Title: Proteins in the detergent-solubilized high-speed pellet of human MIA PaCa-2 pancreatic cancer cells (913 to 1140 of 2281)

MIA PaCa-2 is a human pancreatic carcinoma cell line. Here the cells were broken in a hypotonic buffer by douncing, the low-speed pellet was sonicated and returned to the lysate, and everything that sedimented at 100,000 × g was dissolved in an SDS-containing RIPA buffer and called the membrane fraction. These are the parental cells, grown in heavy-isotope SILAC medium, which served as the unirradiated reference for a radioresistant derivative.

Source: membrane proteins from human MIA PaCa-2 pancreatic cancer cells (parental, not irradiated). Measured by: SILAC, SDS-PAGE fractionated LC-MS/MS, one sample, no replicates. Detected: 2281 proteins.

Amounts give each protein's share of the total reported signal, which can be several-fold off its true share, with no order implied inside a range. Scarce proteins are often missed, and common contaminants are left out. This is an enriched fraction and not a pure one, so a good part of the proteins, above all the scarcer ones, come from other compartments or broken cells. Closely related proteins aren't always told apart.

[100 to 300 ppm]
gene_name	accession	usual_location
ARF6	P62330	cytoplasm and cytosol
CALU	O43852	endoplasmic reticulum and Golgi
CDK11A/CDK11B	Q9UQ88	cytoplasm and nucleus
CKMT1A	P12532	mitochondrion
COX6C	P09669	mitochondrion
ETFB	P38117	mitochondrion
EXOSC7	Q15024	nucleus and nucleolus
FAM120A	Q9NZB2	cytoplasm and cell membrane
FLOT2	Q14254	cell membrane and membrane
GLO1	Q04760	
HDGFL2	Q7Z4V5	nucleus and cytoplasm
LIPA	P38571	lysosome
M6PR	P20645	lysosome
MAPRE1	Q15691	cytoplasm and cytoskeleton
MLKL	Q8NB16	cytoplasm and cell membrane
MVP	Q14764	cytoplasm and nucleus
NDUFA10	O95299	mitochondrion
NOC2L	Q9Y3T9	nucleus and nucleoplasm
NPLOC4	Q8TAT6	cytoplasm and cytosol
NT5E	P21589	cell membrane
PPP1CB	P62140	cytoplasm and nucleus
PRMT5	O14744	cytoplasm and nucleus
SLC25A24	Q6NUK1	mitochondrion
STT3A	P46977	endoplasmic reticulum
TIAL1	Q01085	nucleus and cytoplasm
TKT	P29401	
TMEM109	Q9BVC6	nucleus and endoplasmic reticulum
UBLCP1	Q8WVY7	nucleus
UMPS	P11172	

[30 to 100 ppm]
gene	accession	usual_location
AARS1	P49588	cytoplasm and nucleus
ABCE1	P61221	cytoplasm and mitochondrion
ABHD10	Q9NUJ1	mitochondrion
ACIN1	Q9UKV3	nucleus and nucleoplasm
ACSL3	O95573	mitochondrion and peroxisome
ADAM10	O14672	cell membrane and Golgi
AIMP2	Q13155	cytoplasm and cytosol
AK4	P27144	mitochondrion
ALDH9A1	P49189	cytoplasm and cytosol
ANP32E	Q9BTT0	cytoplasm and nucleus
AP1B1	Q10567	Golgi and cytoplasmic vesicle
AP1G1	O43747	Golgi and cytoplasmic vesicle
AP2M1	Q96CW1	cell membrane and membrane
ARF4	P18085	Golgi and membrane
ARGLU1	Q9NWB6	nucleus and chromosome
ARMC10	Q8N2F6	endoplasmic reticulum and mitochondrion
ARPC3	O15145	cytoplasm and cytoskeleton
ARPC5	O15511	cytoplasm and cytoskeleton
ATAD1	Q8NBU5	mitochondrion and peroxisome
ATL3	Q6DD88	endoplasmic reticulum
ATP6AP2	O75787	endoplasmic reticulum and lysosome
BANF1	O75531	nucleus and chromosome
BCCIP	Q9P287	nucleus and cytoplasm
BCL2L13	Q9BXK5	mitochondrion and nucleus
BCS1L	Q9Y276	mitochondrion
CAVIN1	Q6NZI2	membrane and caveola
CD63	P08962	cell membrane and lysosome
CD9	P21926	cell membrane and membrane
CDC37	Q16543	cytoplasm
CHD4/CHD5	Q14839	nucleus and cytoplasm
CHID1	Q9BWS9	secreted and lysosome
CNOT7	Q9UIV1	nucleus and cytoplasm
CNOT9	Q92600	nucleus and cytoplasm
COA3	Q9Y2R0	mitochondrion
COPB2	P35606	cytoplasm and cytosol
COPS4	Q9BT78	cytoplasm and nucleus
COPS5	Q92905	cytoplasm and cytosol
COQ5	Q5HYK3	mitochondrion
COQ6	Q9Y2Z9	mitochondrion and Golgi
COQ9	O75208	mitochondrion
CORO1C	Q9ULV4	cell membrane and cell projection
CPT2	P23786	mitochondrion
CRTAP	O75718	secreted and extracellular space
CTSD	P07339	lysosome and melanosome
CYB5A	P00167	endoplasmic reticulum and microsome membrane
CYB5R1	Q9UHQ9	membrane
CYFIP1	Q7L576	cytoplasm and perinuclear region
DDX24	Q9GZR7	cytoplasm and nucleus
DECR2	Q9NUI1	peroxisome
DERA	Q9Y315	cytoplasm and cytoplasmic granule
DKC1	O60832	nucleus and nucleolus
DNAJC8	O75937	nucleus
DYNC1LI2	O43237	cytoplasm and cytoskeleton
EEF1A2	Q05639	endoplasmic reticulum
EHD1	Q9H4M9	recycling endosome membrane and early endosome membrane
EIF2AK2	P19525	cytoplasm and nucleus
EIF2B1	Q14232	cytoplasm and cytosol
EIF3K	Q9UBQ5	nucleus and cytoplasm
EMC2	Q15006	endoplasmic reticulum
ENDOG	Q14249	mitochondrion
EXOSC2	Q13868	cytoplasm and nucleus
FAM162A	Q96A26	mitochondrion
FKBP10	Q96AY3	endoplasmic reticulum
FLII	Q13045	nucleus and cytoplasm
FLOT1	O75955	cell membrane and endosome
FUBP3	Q96I24	nucleus
GART	P22102	
GBA1	P04062	lysosome
GLG1	Q92896	Golgi and cytoplasm
GLRX3	O76003	cytoplasm and cytosol
GMPS	P49915	cytoplasm and cytosol
GNAI3	P08754	cytoplasm and cell membrane
GNB2/GNB4	P62879	cytoplasm and perinuclear region
GNG12	Q9UBI6	cell membrane
GRPEL1	Q9HAV7	mitochondrion
GTPBP10	A4D1E9	nucleus and nucleolus
HK2	P52789	mitochondrion and cytoplasm
HM13	Q8TCT9	endoplasmic reticulum and membrane
HMGN1	P05114	nucleus and cytoplasm
HMGN2	P05204	nucleus and cytoplasm
HMOX2	P30519	microsome membrane and endoplasmic reticulum
HTATIP2	Q9BUP3	cytoplasm
HYOU1	Q9Y4L1	endoplasmic reticulum
IFITM1/IFITM2/IFITM3	P13164	cell membrane and lysosome
IMP3	Q9NV31	nucleus and nucleolus
IMP4	Q96G21	nucleus and nucleolus
KGD4	P82909	mitochondrion
KPNA4	O00629	cytoplasm and nucleus
LSM6	P62312	cytoplasm and nucleus
MAK16	Q9BXY0	nucleus and nucleolus
MDH1	P40925	cytoplasm and cytosol
ME2	P23368	mitochondrion
MPHOSPH10	O00566	nucleus and nucleolus
MRPL11	Q9Y3B7	mitochondrion
MRPL13	Q9BYD1	mitochondrion
MRPL17	Q9NRX2	mitochondrion
MRPL27	Q9P0M9	mitochondrion
MRPL28	Q13084	mitochondrion
MRPL3	P09001	mitochondrion
MRPL43	Q8N983	mitochondrion
MRPL46	Q9H2W6	mitochondrion
MRPL47	Q9HD33	mitochondrion
MRPL49	Q13405	mitochondrion
MRPL53	Q96EL3	mitochondrion
MRPS2	Q9Y399	mitochondrion
MRPS23	Q9Y3D9	mitochondrion
MRPS9	P82933	mitochondrion
MRRF	Q96E11	mitochondrion
MYO18A	Q92614	Golgi and cytoplasm
NAA15	Q9BXJ9	cytoplasm and nucleus
NAP1L4	Q99733	nucleus and cytoplasm
NAPG	Q99747	membrane and Golgi
NARS1	O43776	cytoplasm
NAT10	Q9H0A0	nucleus and nucleolus
NCAPD2	Q15021	nucleus and cytoplasm
NCEH1	Q6PIU2	cell membrane and microsome
NDUFAF2	Q8N183	mitochondrion
NDUFV1	P49821	mitochondrion
NIP7	Q9Y221	nucleus and nucleolus
NIPSNAP3A	Q9UFN0	cytoplasm and cytosol
NME2	P22392	cytoplasm and cell projection
NOL6	Q9H6R4	nucleus and nucleolus
NSFL1C	Q9UNZ2	nucleus and Golgi
OGT	O15294	nucleus and cytoplasm
PBDC1	Q9BVG4	
PDCD6IP	Q8WUM4	cytoplasm and cytosol
PES1	O00541	nucleus and nucleolus
PFKM	P08237	cytoplasm
PGRMC2	O15173	membrane and nucleus
PITRM1	Q5JRX3	mitochondrion
PPP2R2A	P63151	
PRKACA/PRKACB	P17612	cytoplasm and cell membrane
PRPF19	Q9UMS4	nucleus and nucleoplasm
PRPF4	O43172	nucleus
PRPS1	P60891	
PRPSAP1	Q14558	
PSMG1	O95456	cytoplasm and endoplasmic reticulum
PTCD3	Q96EY7	mitochondrion
PUF60	Q9UHX1	nucleus
PWP1	Q13610	nucleus and nucleolus
QSOX2	Q6ZRP7	membrane and secreted
RFC3	P40938	nucleus
RPL32	P62910	cytoplasm
RPL36A	P83881	cytoplasm
RPL37A	P61513	cytoplasm
RRAS2	P62070	cell membrane and Golgi
RRM1	P23921	cytoplasm
RSU1	Q15404	
S100A16	Q96FQ6	nucleus and nucleolus
SCAF4/SCAF8	O95104	nucleus
SCAMP1	O15126	Golgi and recycling endosome membrane
SCAMP3	O14828	membrane
SCO1	O75880	mitochondrion
SCO2	O43819	mitochondrion
SEC11A	P67812	endoplasmic reticulum
SKP1	P63208	
SLC25A12	O75746	mitochondrion
SLC25A18/SLC25A22	Q9H1K4	mitochondrion
SLC35A4	L0R6Q1	mitochondrion
SLC39A14	Q15043	cell membrane and apical cell membrane
SMU1	Q2TAY7	cytoplasm and nucleus
SNRPD3	P62318	cytoplasm and cytosol
SPCS2	Q15005	endoplasmic reticulum
SRPK1	Q96SB4	cytoplasm and nucleus
SRSF6/SRSF4	Q13247	nucleus
SUMO2	P61956	nucleus and pml body
SYNGR2	O43760	cytoplasmic vesicle membrane and cytoplasmic vesicle
TCEA1	P23193	nucleus
TCOF1	Q13428	nucleus and nucleolus
TFB1M	Q8WVM0	mitochondrion
TFB2M	Q9H5Q4	mitochondrion
THOC2	Q8NI27	nucleus and cytoplasm
TIMM13	Q9Y5L4	mitochondrion
TMED1	Q13445	cell membrane and endoplasmic reticulum
TMED4	Q7Z7H5	endoplasmic reticulum
TMED5	Q9Y3A6	endoplasmic reticulum and Golgi
TMEM33	P57088	endoplasmic reticulum and melanosome
TMSB4X	P62328	cytoplasm and cytoskeleton
TOMM22	Q9NS69	mitochondrion
TOMM34	Q15785	cytoplasm and mitochondrion
TOR1A	O14656	endoplasmic reticulum and nucleus
TOR1AIP1	Q5JTV8	nucleus
TOR1AIP2	Q8NFQ8	endoplasmic reticulum and nucleus
TPP1	O14773	lysosome and melanosome
TPP2	P29144	cytoplasm and nucleus
TRA2A	Q13595	nucleus
TRMT61A	Q96FX7	nucleus
TUBB6	Q9BUF5	cytoplasm and cytoskeleton
U2SURP	O15042	nucleus
UGP2	Q16851	cytoplasm
UQCR10	Q9UDW1	mitochondrion
USP39	Q53GS9	nucleus
USP7	Q93009	nucleus and cytoplasm
UTP11	Q9Y3A2	nucleus and nucleolus
UTP18	Q9Y5J1	nucleus and nucleolus
VAPB	O95292	endoplasmic reticulum
VTA1	Q9NP79	cytoplasm and endosome membrane
WDR1	O75083	cytoplasm and cytoskeleton
WDR36	Q8NI36	nucleus and nucleolus